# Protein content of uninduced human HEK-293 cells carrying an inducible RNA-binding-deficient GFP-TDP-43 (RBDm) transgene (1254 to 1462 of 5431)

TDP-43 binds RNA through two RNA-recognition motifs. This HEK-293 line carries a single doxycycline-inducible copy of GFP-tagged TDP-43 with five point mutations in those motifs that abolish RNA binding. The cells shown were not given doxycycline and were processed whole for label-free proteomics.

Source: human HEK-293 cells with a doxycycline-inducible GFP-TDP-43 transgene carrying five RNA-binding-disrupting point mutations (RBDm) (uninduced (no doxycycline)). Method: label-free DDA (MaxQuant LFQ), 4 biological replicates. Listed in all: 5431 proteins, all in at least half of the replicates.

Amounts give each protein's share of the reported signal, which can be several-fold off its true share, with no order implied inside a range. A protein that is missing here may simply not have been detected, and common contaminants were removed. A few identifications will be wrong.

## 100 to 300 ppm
gene	accession	name
ACACA	Q13085	Acetyl-CoA carboxylase 1
ACOT1/ACOT2	Q86TX2	Acyl-coenzyme A thioesterase 1
ADD1	P35611	Alpha-adducin
ANKHD1	Q8IWZ3	Ankyrin repeat and KH domain-containing protein 1
ANXA7	P20073	Annexin A7
ARL3	P36405	ADP-ribosylation factor-like protein 3
ATAD1	Q8NBU5	Outer mitochondrial transmembrane helix translocase
ATP5ME	P56385	ATP synthase F(0) complex subunit e, mitochondrial
CALD1	Q05682	Caldesmon
CAPN2	P17655	Calpain-2 catalytic subunit
CCT6B	Q92526	T-complex protein 1 subunit zeta-2
CDC73	Q6P1J9	Parafibromin
CEP170	Q5SW79	Centrosomal protein of 170 kDa
COA6	Q5JTJ3	Cytochrome c oxidase assembly factor 6 homolog
COASY	Q13057	Bifunctional coenzyme A synthase
COPS5	Q92905	COP9 signalosome complex subunit 5
COX17	Q14061	Cytochrome c oxidase copper chaperone
COX6B1	P14854	Cytochrome c oxidase subunit 6B1
CPOX	P36551	Oxygen-dependent coproporphyrinogen-III oxidase, mitochondrial
CRYZ	Q08257	Quinone oxidoreductase
CSNK2A2	P19784	Casein kinase II subunit alpha'
CTNND1	O60716	Catenin delta-1
CTR9	Q6PD62	RNA polymerase-associated protein CTR9 homolog
CUL1	Q13616	Cullin-1
CWF19L1	Q69YN2	CWF19-like protein 1
CYC1	P08574	Cytochrome c1, heme protein, mitochondrial
CZIB	Q9NWV4	CXXC motif containing zinc binding protein
DDX23	Q9BUQ8	Probable ATP-dependent RNA helicase DDX23
DDX54	Q8TDD1	ATP-dependent RNA helicase DDX54
DNAJA3	Q96EY1	DnaJ homolog subfamily A member 3, mitochondrial
DPP3	Q9NY33	Dipeptidyl peptidase 3
ECH1	Q13011	Delta(3,5)-Delta(2,4)-dienoyl-CoA isomerase, mitochondrial
ECI2	O75521	Enoyl-CoA delta isomerase 2
ERO1A	Q96HE7	ERO1-like protein alpha
FANCI	Q9NVI1	Fanconi anemia group I protein
FDFT1	P37268	Squalene synthase
FIP1L1	Q6UN15	Pre-mRNA 3'-end-processing factor FIP1
FKBP5	Q13451	Peptidyl-prolyl cis-trans isomerase FKBP5
GFM1	Q96RP9	Elongation factor G, mitochondrial
GMFB	P60983	Glia maturation factor beta
H2AC21	Q8IUE6	Histone H2A type 2-B
IK	Q13123	Protein Red
ITPA	Q9BY32	Inosine triphosphate pyrophosphatase
KLC2	Q9H0B6	Kinesin light chain 2
LIN7C	Q9NUP9	Protein lin-7 homolog C
MIA3	Q5JRA6	Transport and Golgi organization protein 1 homolog
NAA10	P41227	N-alpha-acetyltransferase 10
NAE1	Q13564	NEDD8-activating enzyme E1 regulatory subunit
NCAPG	Q9BPX3	Condensin complex subunit 3
NDUFAF2	Q8N183	NADH dehydrogenase [ubiquinone] 1 alpha subcomplex assembly factor 2
NUP210	Q8TEM1	Nuclear pore membrane glycoprotein 210
NUP62	P37198	Nuclear pore glycoprotein p62
NVL	O15381	Nuclear valosin-containing protein-like
PCBD1	P61457	Pterin-4-alpha-carbinolamine dehydratase
PEA15	Q15121	Astrocytic phosphoprotein PEA-15
PFKL	P17858	ATP-dependent 6-phosphofructokinase, liver type
PFKM	P08237	ATP-dependent 6-phosphofructokinase, muscle type
PLCG1	P19174	1-phosphatidylinositol 4,5-bisphosphate phosphodiesterase gamma-1
PNPT1	Q8TCS8	Polyribonucleotide nucleotidyltransferase 1, mitochondrial
POLR2C	P19387	DNA-directed RNA polymerase II subunit RPB3
PRRC2A	P48634	Protein PRRC2A
RBM26	Q5T8P6	RNA-binding protein 26
REEP5	Q00765	Receptor expression-enhancing protein 5
RNF40	O75150	E3 ubiquitin-protein ligase BRE1B
RPL36	Q9Y3U8	Large ribosomal subunit protein eL36
SBDS	Q9Y3A5	Ribosome maturation protein SBDS
SCFD1	Q8WVM8	Sec1 family domain-containing protein 1
SEC63	Q9UGP8	Translocation protein SEC63 homolog
SH3GLB2	Q9NR46	Endophilin-B2
SHTN1	A0MZ66	Shootin-1
SMNDC1	O75940	Survival of motor neuron-related-splicing factor 30
SMU1	Q2TAY7	WD40 repeat-containing protein SMU1
SNAPC4	Q5SXM2	snRNA-activating protein complex subunit 4
SNRPB2	P08579	U2 small nuclear ribonucleoprotein B''
SNX3	O60493	Sorting nexin-3
SORD	Q00796	Sorbitol dehydrogenase
SPEN	Q96T58	Msx2-interacting protein
SPTBN2	O15020	Spectrin beta chain, non-erythrocytic 2
SRP72	O76094	Signal recognition particle subunit SRP72
SRSF10	O75494	Serine/arginine-rich splicing factor 10
SUCLG2	Q96I99	Succinate--CoA ligase [GDP-forming] subunit beta, mitochondrial
SULT1A1/SULT1A2	P50225	Sulfotransferase 1A1
TFIP11	Q9UBB9	Tuftelin-interacting protein 11
THOC2	Q8NI27	THO complex subunit 2
TMED9	Q9BVK6	Transmembrane emp24 domain-containing protein 9
TRIM25	Q14258	E3 ubiquitin/ISG15 ligase TRIM25
TWF1	Q12792	Twinfilin-1
TYMS	P04818	Thymidylate synthase
UBE2K	P61086	Ubiquitin-conjugating enzyme E2 K
UBE2S	Q16763	Ubiquitin-conjugating enzyme E2 S
UFM1	P61960	Ubiquitin-fold modifier 1
UTP20	O75691	Small subunit processome component 20 homolog
VDAC3	Q9Y277	Non-selective voltage-gated ion channel VDAC3
VPS26A	O75436	Vacuolar protein sorting-associated protein 26A
VPS4A	Q9UN37	Vacuolar protein sorting-associated protein 4A
WBP11	Q9Y2W2	WW domain-binding protein 11
XPO7	Q9UIA9	Exportin-7
XRCC1	P18887	DNA repair protein XRCC1
ZC3H11A	O75152	Zinc finger CCCH domain-containing protein 11A
ZC3H15	Q8WU90	Zinc finger CCCH domain-containing protein 15
ZMPSTE24	O75844	CAAX prenyl protease 1 homolog
ZRANB2	O95218	Zinc finger Ran-binding domain-containing protein 2
ZYX	Q15942	Zyxin

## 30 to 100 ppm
gene	protein id	protein
ADISSP	Q9GZN8	Adipose-secreted signaling protein
AHCYL1	O43865	S-adenosylhomocysteine hydrolase-like protein 1
AK4	P27144	Adenylate kinase 4, mitochondrial
AKAP1	Q92667	A-kinase anchor protein 1, mitochondrial
AKR7A2	O43488	Aflatoxin B1 aldehyde reductase member 2
AP1M1	Q9BXS5	AP-1 complex subunit mu-1
AP3B1	O00203	AP-3 complex subunit beta-1
ARPC3	O15145	Actin-related protein 2/3 complex subunit 3
ATP13A1	Q9HD20	Endoplasmic reticulum transmembrane helix translocase
BAZ1A	Q9NRL2	Bromodomain adjacent to zinc finger domain protein 1A
BLVRB	P30043	Flavin reductase (NADPH)
BPNT1	O95861	3'(2'),5'-bisphosphate nucleotidase 1
CAPNS1	P04632	Calpain small subunit 1
CAST	P20810	Calpastatin
CDC123	O75794	Translation initiation factor eIF2 assembly protein
CENPF	P49454	Centromere protein F
CFL2	Q9Y281	Cofilin-2
COTL1	Q14019	Coactosin-like protein
CPNE1	Q99829	Copine-1
CPSF2	Q9P2I0	Cleavage and polyadenylation specificity factor subunit 2
CPSF7	Q8N684	Cleavage and polyadenylation specificity factor subunit 7
CSTF2	P33240	Cleavage stimulation factor subunit 2
CTNNA2	P26232	Catenin alpha-2
CUTA	O60888	Protein CutA
DDX19A/DDX19B	Q9NUU7	ATP-dependent RNA helicase DDX19A
DDX39A	O00148	ATP-dependent RNA helicase DDX39A
DFFA	O00273	DNA fragmentation factor subunit alpha
ENOPH1	Q9UHY7	Enolase-phosphatase E1
EPHX1	P07099	Epoxide hydrolase 1
EPS15	P42566	Epidermal growth factor receptor substrate 15
FAF1	Q9UNN5	FAS-associated factor 1
FKBP8	Q14318	Peptidyl-prolyl cis-trans isomerase FKBP8
GATD1	Q8NB37	Glutamine amidotransferase-like class 1 domain-containing protein 1
GIGYF2	Q6Y7W6	GRB10-interacting GYF protein 2
GOLM1	Q8NBJ4	Golgi membrane protein 1
GRWD1	Q9BQ67	Glutamate-rich WD repeat-containing protein 1
HACD3	Q9P035	Very-long-chain (3R)-3-hydroxyacyl-CoA dehydratase 3
HEBP2	Q9Y5Z4	Heme-binding protein 2
HTATSF1	O43719	17S U2 SnRNP complex component HTATSF1
IDH2	P48735	Isocitrate dehydrogenase [NADP], mitochondrial
IGF2BP2	Q9Y6M1	Insulin-like growth factor 2 mRNA-binding protein 2
IVD	P26440	Isovaleryl-CoA dehydrogenase, mitochondrial
KDM1A	O60341	Lysine-specific histone demethylase 1A
LAMTOR5	O43504	Ragulator complex protein LAMTOR5
LSM4	Q9Y4Z0	U6 snRNA-associated Sm-like protein LSm4
LTV1	Q96GA3	Protein LTV1 homolog
MAT2B	Q9NZL9	Methionine adenosyltransferase 2 subunit beta
MCTS1	Q9ULC4	Malignant T-cell-amplified sequence 1
ME1	P48163	NADP-dependent malic enzyme
METAP1	P53582	Methionine aminopeptidase 1
MPST	P25325	3-mercaptopyruvate sulfurtransferase
NDC80	O14777	Kinetochore protein NDC80 homolog
NDUFA5	Q16718	NADH dehydrogenase [ubiquinone] 1 alpha subcomplex subunit 5
NLE1	Q9NVX2	Notchless protein homolog 1
NOC2L	Q9Y3T9	Nucleolar complex protein 2 homolog
NT5DC1	Q5TFE4	5'-nucleotidase domain-containing protein 1
NUDT19	A8MXV4	Acyl-coenzyme A diphosphatase NUDT19
NUP54	Q7Z3B4	Nucleoporin p54
PAPOLA	P51003	Poly(A) polymerase alpha
PBK	Q96KB5	Lymphokine-activated killer T-cell-originated protein kinase
PBRM1	Q86U86	Protein polybromo-1
PHF5A	Q7RTV0	PHD finger-like domain-containing protein 5A
PHF6	Q8IWS0	PHD finger protein 6
PHIP	Q8WWQ0	PH-interacting protein
POLR1C	O15160	DNA-directed RNA polymerases I and III subunit RPAC1
PPA2	Q9H2U2	Inorganic pyrophosphatase 2, mitochondrial
PREP	P48147	Prolyl endopeptidase
PSMD14	O00487	26S proteasome non-ATPase regulatory subunit 14
PSMD9	O00233	26S proteasome non-ATPase regulatory subunit 9
PTRHD1	Q6GMV3	Putative peptidyl-tRNA hydrolase PTRHD1
PUS7	Q96PZ0	Pseudouridylate synthase 7 homolog
PYCR2	Q96C36	Pyrroline-5-carboxylate reductase 2
PYGB	P11216	Glycogen phosphorylase, brain form
RACGAP1	Q9H0H5	Rac GTPase-activating protein 1
RBBP5	Q15291	Retinoblastoma-binding protein 5
RPL38	P63173	Large ribosomal subunit protein eL38
RPL7L1	Q6DKI1	Ribosomal protein uL30-like
RPS6KA3	P51812	Ribosomal protein S6 kinase alpha-3
S100A13	Q99584	Protein S100-A13
SAFB2	Q14151	Scaffold attachment factor B2
SAR1A	Q9NR31	Small COPII coat GTPase SAR1A
SEPTIN11	Q9NVA2	Septin-11
SF3B6	Q9Y3B4	Splicing factor 3B subunit 6
SKIC3	Q6PGP7	Superkiller complex protein 3
SLC12A2	P55011	Solute carrier family 12 member 2
SMARCC2	Q8TAQ2	SWI/SNF complex subunit SMARCC2
STAT1	P42224	Signal transducer and activator of transcription 1-alpha/beta
SUCLG1	P53597	Succinate--CoA ligase [ADP/GDP-forming] subunit alpha, mitochondrial
THOC1	Q96FV9	THO complex subunit 1
THOP1	P52888	Thimet oligopeptidase
TIMM13	Q9Y5L4	Mitochondrial import inner membrane translocase subunit Tim13
TLE3	Q04726	Transducin-like enhancer protein 3
TMEM43	Q9BTV4	Transmembrane protein 43
TOMM5	Q8N4H5	Mitochondrial import receptor subunit TOM5 homolog
TSR1	Q2NL82	Pre-rRNA-processing protein TSR1 homolog
TXLNG	Q9NUQ3	Gamma-taxilin
UAP1	Q16222	UDP-N-acetylhexosamine pyrophosphorylase
UBAP2	Q5T6F2	Ubiquitin-associated protein 2
UBE2C	O00762	Ubiquitin-conjugating enzyme E2 C
UGDH	O60701	UDP-glucose 6-dehydrogenase
UGGT1	Q9NYU2	UDP-glucose:glycoprotein glucosyltransferase 1
UQCRB	P14927	Cytochrome b-c1 complex subunit 7
UROD	P06132	Uroporphyrinogen decarboxylase
WDR36	Q8NI36	WD repeat-containing protein 36
WNK1	Q9H4A3	Serine/threonine-protein kinase WNK1
ZNF638	Q14966	Zinc finger protein 638